**Sphingolipid and glycerolipid species in human T3M4 pancreatic cancer cells carrying a control shRNA**

T3M4 is a human pancreatic ductal adenocarcinoma cell line. These cells were infected with a lentivirus carrying a non-targeting control shRNA and serve as the reference for knockdown of ELOVL6. ELOVL6 is the elongase that converts 16-carbon fatty acids into 18-carbon ones and is described as a target of the c-MYC oncogene. Lipids were extracted and measured by targeted LC-MS/MS in positive ion mode.

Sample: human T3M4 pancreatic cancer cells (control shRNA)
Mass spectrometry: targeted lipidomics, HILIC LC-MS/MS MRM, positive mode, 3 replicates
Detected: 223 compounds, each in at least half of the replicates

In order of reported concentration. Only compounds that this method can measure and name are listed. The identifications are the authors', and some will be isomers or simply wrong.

rank,metabolite
1,SM 18:1;O2/16:0
2,SM 18:1;O2/24:1
3,TG 18:1_36:2
4,TG 18:1_34:1
5,TG 18:1_34:2
6,SM 18:1;O2/24:0
7,TG 18:1_32:1
8,TG 16:0_36:2
9,TG 16:1_36:2
10,TG 16:0_34:1
11,TG 16:1_34:1
12,TG 16:0_34:2
13,TG 16:1_34:2
14,SM 18:1;O2/22:1
15,DG 18:0_22:6 or DG 18:1_18:1
16,TG 18:1_36:3
17,TG 18:1_32:0
18,TG 54:2_FA18:1
19,TG 50:3_FA18:1
20,TG 16:0_32:1
21,TG 16:1_32:1
22,SM 18:1;O2/16:1
23,TG 18:2_36:2
24,TG 16:0_36:3
25,TG 18:1_38:2
26,SM 18:1;O2/18:0
27,TG 18:2_34:1
28,TG 18:2_34:2
29,TG 48:3_FA16:1
30,TG 56:4_FA18:1
31,TG 16:1_38:2
32,TG 16:1_36:3
33,TG 18:0_36:2
34,Cer 18:1;O2/24:1
35,Cer 18:1;O2/16:0
36,TG 60:7_FA20:2
37,TG 16:0_32:0
38,TG 16:0_32:2
39,SM 18:1;O2/26:1
40,TG 18:1_34:3
41,TG 18:0_34:1
42,TG 16:1_32:0
43,TG 18:0_34:2
44,TG 18:2_32:1
45,TG 58:3_FA18:1
46,TG 18:2_32:0
47,SM 18:1;O2/18:1
48,TG 20:2_36:2
49,TG 54:3_FA18:2
50,TG 16:0_38:3
51,DG 16:1_16:1
52,TG 20:2_38:2
53,TG 18:0_36:3
54,TG 20:2_34:1
55,SM 18:1;O2/20:0
56,Cer 18:1;O2/14:0
57,TG 54:4_FA16:1
58,TG 60:8_FA20:4
59,TG 18:0_32:1
60,TG 20:2_34:2
61,TG 22:6_34:1
62,TG 18:1_38:4
63,TG 20:3_34:1
64,HexCer 18:1;O2/16:0
65,TG 60:4_FA20:2
66,TG 16:0_34:0
67,TG 16:0_40:2
68,TG 20:3_36:2
69,TG 20:2_32:1
70,TG 58:4_FA18:1
71,TG 50:4_FA18:2
72,Cer 18:1;O2/24:0
73,SM 18:1;O2/20:1
74,Cer 18:1;O2/22:4
75,TG 16:1_34:3
76,TG 20:3_34:2
77,TG 16:1_38:4
78,TG 22:6_36:2
79,SM 18:1;O2/26:0
80,TG 18:2_38:2
81,TG 56:9_FA18:1
82,TG 18:3_34:1
83,Cer 18:1;O2/16:2
84,TG 56:3_FA16:1
85,TG 22:6_34:2
86,Cer 18:1;O2/22:0
87,SM 18:1;O2/22:2
88,TG 58:5_FA18:1
89,HexCer 18:1;O2/22:2
90,TG 20:3_32:1
91,HexCer 18:1;O2/22:3
92,TG 18:0_38:2
93,TG 16:0_38:4
94,Cer 18:1;O2/20:4
95,TG 52:4_FA20:2
96,TG 22:6_32:1
97,TG 18:0_36:4
98,TG 18:0_32:0
99,TG 20:4_34:1
100,TG 56:7_FA16:1
101,TG 20:4_36:2
102,Cer 18:1;O2/18:0
103,TG 20:4_34:2
104,TG 22:5_34:1
105,TG 22:6_32:0
106,TG 16:0_40:3
107,TG 56:4_FA16:1
108,TG 16:0_38:8
109,TG 22:5_36:2
110,TG 50:2_FA18:0
111,TG 22:2_34:1
112,TG 22:5_32:0
113,TG 16:0_40:6
114,Cer 18:0;O2/24:1
115,TG 58:8_FA18:1
116,TG 56:3_FA18:0
117,TG 16:0_38:5
118,TG 22:2_34:2
119,TG 58:10_FA18:1
120,Cer 18:1;O2/22:1
121,TG 56:3_FA20:2
122,TG 20:2_36:3
123,TG 58:9_FA18:1
124,TG 22:5_34:2
125,TG 20:3_32:0
126,TG 22:2_32:1
127,TG 18:0_38:4
128,TG 58:9_FA22:6
129,TG 56:10_FA16:0
130,Cer 18:1;O2/16:1
131,TG 56:4_FA20:3
132,TG 20:3_38:2
133,Cer 18:1;O2/20:2
134,TG 58:6_FA18:1
135,TG 52:5_FA18:1
136,TG 58:7_FA22:6
137,TG 16:0_40:7
138,TG 22:4_34:1
139,TG 58:4_FA18:2
140,TG 20:3_36:3
141,TG 16:0_38:6
142,TG 56:5_FA20:4
143,TG 20:4_36:3
144,TG 22:5_32:1
145,TG 16:0_40:4
146,TG 16:0_40:5
147,TG 60:14_FA22:6
148,TG 58:10_FA16:0
149,TG 16:0_42:8
150,TG 20:4_32:1
151,TG 20:3_38:5
152,Cer 18:1;O2/20:5
153,TG 22:4_32:1
154,TG 60:7_FA22:5
155,TG 56:10_FA18:2
156,TG 20:3_36:4
157,TG 22:6_34:3
158,Cer 18:1;O2/18:2
159,TG 22:5_36:3
160,TG 20:4_32:0
161,TG 18:2_38:6
162,TG 60:11_FA18:2
163,TG 58:2_FA18:0
164,TG 52:6_FA20:4
165,SM 18:1;O2/14:1
166,TG 54:8_FA22:6
167,TG 60:8_FA22:6
168,TG 58:10_FA18:3
169,TG 58:6_FA22:5
170,TG 58:8_FA20:4
171,HexCer 18:1;O2/16:2
172,TG 62:9_FA18:1
173,HexCer 18:1;O2/22:0
174,TG 56:8_FA20:4
175,Cer 18:1;O2/22:6
176,TG 58:6_FA20:4
177,TG 60:8_FA18:1
178,TG 16:0_38:7
179,HexCer 18:1;O2/22:1
180,TG 16:0_34:4
181,TG 20:5_34:2
182,TG 18:0_38:5
183,TG 58:8_FA18:2
184,TG 60:4_FA22:2
185,TG 56:9_FA18:2
186,Cer 18:0;O2/22:0
187,TG 52:7_FA20:5
188,Cer 18:0;O2/24:0
189,SM 18:1;O2/18:2
190,TG 20:3_34:0
191,TG 60:12_FA22:5
192,TG 60:10_FA22:5
193,TG 60:9_FA16:0
194,TG 60:8_FA22:5
195,SM 18:1;O2/16:2
196,TG 64:13_FA20:2
197,HexCer 18:1;O2/14:0
198,TG 20:4_34:3
199,HexCer 18:1;O2/20:2
200,Cer 18:0;O2/22:1
201,SM 18:1;O2/22:3
202,Cer 18:0;O2/26:1
203,TG 56:9_FA20:4
204,TG 60:12_FA22:6
205,Cer 18:0;O2/14:0
206,HexCer 18:1;O2/20:0
207,Cer 18:0;O2/18:0
208,HexCer 18:1;O2/18:2
209,SM 18:1;O2/20:2
210,Cer 18:0;O2/20:0
211,HexCer 18:1;O2/18:0
212,Cer 18:0;O2/22:2
213,Cer 18:0;O2/22:5
214,HexCer 18:1;O2/20:1
215,HexCer 18:1;O2/16:1
216,HexCer 18:1;O2/22:4
217,HexCer 18:1;O2/20:5
218,Cer 18:0;O2/22:4
219,HexCer 18:1;O2/20:3
220,HexCer 18:1;O2/18:3
221,HexCer 18:1;O2/14:1
222,Cer 18:0;O2/18:3
223,HexCer 18:1;O2/20:4

The panel covers sphingomyelins, ceramides, hexosylceramides, diacylglycerols and triacylglycerols. The three replicates are separate cultures of a single cell line. Sphingomyelins with a d18:1 backbone and 16:0 or 24:1 acyl chains lead the list. Most of the abundant triacylglycerols carry an 18:1 chain together with 16- and 18-carbon partners, the chain lengths on either side of the step in which ELOVL6 elongates 16-carbon fatty acids to 18-carbon ones.